## Adenosine deaminase RNA specific (ADAR), Macaca fascicularis

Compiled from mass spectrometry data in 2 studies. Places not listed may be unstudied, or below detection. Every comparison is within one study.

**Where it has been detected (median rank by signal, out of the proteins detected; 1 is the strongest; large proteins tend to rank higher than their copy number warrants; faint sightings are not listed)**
• cerebral cortex: #2200 of 5300 (1 study)
• liver: #2000 of 4300 (1 study)
• spinal cord: #2800 of 5200 (1 study)